Bos taurus FAS-associated factor 2 (FAF2) [Q2HJD0]

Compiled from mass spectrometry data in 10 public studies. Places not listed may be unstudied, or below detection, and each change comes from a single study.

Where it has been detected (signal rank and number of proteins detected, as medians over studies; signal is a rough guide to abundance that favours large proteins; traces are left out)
milk somatic cells  #970 of 1500 (1 study)
kidney  #1900 of 5200 (1 study)
blastocyst  #1300 of 2000 (1 study)
testis  #2100 of 4400 (1 study)
myoblasts  #2200 of 4800 (1 study)
sperm  #1600 of 2500 (1 study)
anterior pituitary  #2000 of 3800 (1 study)
arcuate nucleus  #2200 of 4300 (1 study)
MDBK cells (Bos taurus with Caprine alphaherpesvirus 1)  #2100 of 3100 (1 study)
rumen epithelium  #2100 of 3000 (1 study)